Glu-Thr

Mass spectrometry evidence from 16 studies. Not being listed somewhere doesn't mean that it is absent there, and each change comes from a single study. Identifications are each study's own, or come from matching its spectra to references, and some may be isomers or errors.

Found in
* stool (Homo sapiens) [2 studies]
* A549 cells (Homo sapiens) [2 studies]
* cultured cells (Eggerthella lenta) [1 study]
* cultured cells (Fusobacterium nucleatum) [1 study]
* jejunum lumen (Homo sapiens) [1 study]
* intestinal lumen (Homo sapiens) [1 study]
* A549 cells (Homo sapiens with Rickettsia parkeri) [1 study]
* urine (Homo sapiens) [1 study]
* small intestinal content (Mus musculus) [1 study]
* blood plasma (Mus musculus) [1 study]
* hippocampus (Mus musculus) [1 study]
* hypothalamus (Mus musculus) [1 study]
* medulla (Mus musculus) [1 study]
* midbrain (Mus musculus) [1 study]
* olfactory bulb (Mus musculus) [1 study]
* pons (Mus musculus) [1 study]
* thalamus (Mus musculus) [1 study]
* basal ganglia (Mus musculus) [1 study]
* macrophages (Mus musculus) [1 study]
* cecal contents (Mus musculus) [1 study]
* cecal contents (Mus musculus with Eggerthella lenta) [1 study]
* large intestine contents (Mus musculus) [1 study]
* large intestine contents (Mus musculus with Eggerthella lenta) [1 study]
* small intestine contents (Mus musculus) [1 study]
* small intestine contents (Mus musculus with Eggerthella lenta) [1 study]
* blood serum (Mus musculus) [1 study]
* liver (Mus musculus) [1 study]
* splenic Tfh cells (Mus musculus) [1 study]
* midgut contents (Spodoptera frugiperda) [1 study]

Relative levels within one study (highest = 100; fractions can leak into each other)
* Mus musculus: hypothalamus 100, cerebral cortex 94, midbrain 82, basal ganglia 68, down to medulla 45

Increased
* doxycycline (endogenous NRF2 knockdown, full-length NRF2 rescue) vs no doxycycline — human A549 lung cancer cells with doxycycline-inducible NRF2 shRNA and shRNA-resistant full-length NRF2 — 7.4x (n=4)

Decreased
* MMV000073 vs DMSO — trophozoite-stage Plasmodium falciparum 3D7 parasites in cultured human red blood cells — 1.6x (n=4)
* MMV397264 vs DMSO — trophozoite-stage Plasmodium falciparum 3D7 parasites in cultured human red blood cells — 1.6x (n=4)
* OSM-S-313 vs DMSO — trophozoite-stage Plasmodium falciparum 3D7 parasites in cultured human red blood cells — 1.7x (n=4)
* 48 h vs 6 h of growth in BHI-R medium — anaerobic liquid cultures of Eggerthella lenta (cells and medium) — 1.5x (n=3)

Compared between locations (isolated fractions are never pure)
* olfactory bulb vs cerebral cortex — brain regions of 92-week-old wild-type C57BL/6N mice — 1.7x lower (n=15)